Glutamine synthetase (ZMO0493) in Zymomonas mobilis

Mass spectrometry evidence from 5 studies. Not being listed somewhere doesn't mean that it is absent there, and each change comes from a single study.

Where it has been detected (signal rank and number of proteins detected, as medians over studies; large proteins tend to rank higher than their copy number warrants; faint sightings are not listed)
- cultured cells | #20 of 1500 (5 studies, 13 to 86)

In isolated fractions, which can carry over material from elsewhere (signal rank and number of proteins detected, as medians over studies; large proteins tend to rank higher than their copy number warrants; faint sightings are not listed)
- cultured cells, culture medium | #150 of 1200 (1 study)

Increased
- sucrose-adapted growth vs glucose growth [extracellular fraction (culture supernatant) of Zymomonas mobilis ZM4 expressing Caulobacter crescentus glycosyl hydrolase GH3]: 1.9-fold (n=3)
- minimal vs rich medium, anaerobic, growth phase [Zymomonas mobilis ZM4 cells grown in minimal medium with glucose vs Zymomonas mobilis ZM4 cells grown in rich medium with glucose]: 1.9-fold (n=3)
- minimal vs rich medium, anaerobic, stationary phase [Zymomonas mobilis ZM4 cells grown in minimal medium with glucose vs Zymomonas mobilis ZM4 cells grown in rich medium with glucose]: 2.3-fold (n=3)

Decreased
- aerobic vs anaerobic growth, rich medium, stationary phase [Zymomonas mobilis ZM4 cells grown in rich medium with glucose]: 1.5-fold (n=3)